== Cdh15, Cadherin-15 in Mus musculus ==

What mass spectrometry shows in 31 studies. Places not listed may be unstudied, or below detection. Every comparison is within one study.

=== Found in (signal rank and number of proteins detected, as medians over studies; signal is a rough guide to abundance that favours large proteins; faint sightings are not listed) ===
* amniotic fluid	rank 220 of 530 (1 study)
* blood plasma	rank 510 of 2400 (1 study)
* primary myoblasts	rank 760 of 5000 (2 studies, 670 to 840)
* cerebrospinal fluid	rank 600 of 1800 (5 studies, 410 to 920)
* muscle stem cells	rank 1700 of 5900 (2 studies, 1400 to 1900)
* cerebellum	rank 1800 of 4500 (8 studies, middle half 1600 to 2100)
* diaphragm	rank 2800 of 6100 (1 study)
* C2C12 cells	rank 3700 of 6100 (2 studies, 2400 to 5000)
* brain	rank 5400 of 9400 (3 studies, 4800 to 5600)

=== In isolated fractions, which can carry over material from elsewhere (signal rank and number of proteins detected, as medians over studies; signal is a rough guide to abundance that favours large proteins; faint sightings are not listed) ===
* C2C12 myotubes, culture medium	rank 72 of 1200 (1 study)

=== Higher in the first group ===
* brain of C57BL/6J mice | 4 weeks vs 1 week of age | 5.1x (n=9)
* C2C12 mouse myoblast cells | Zbed6 knockout vs wild type | 1.9x
* cerebrospinal fluid of 3-month-old C57BL/6J mice | pexidartinib (PLX3397) microglia depletion vs untreated control | 2x (n=9)
* hippocampus of 10-week-old male mice | CMTR1 conditional knockout (Emx1-Cre) vs wild type | 1.3x (n=4)

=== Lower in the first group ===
* amniotic fluid of mouse fetuses | day 17 vs day 15 | 3.5x (n=3)
* cultured dorsal root ganglion explants of adult wild-type mice | oxaliplatin (25 uM, 48 h) vs vehicle | 2x (n=4)

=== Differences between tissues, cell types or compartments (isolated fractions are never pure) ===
* Mus musculus synaptic membranes | cerebellum vs hippocampus, males | quantified only in cerebellum male (n=4)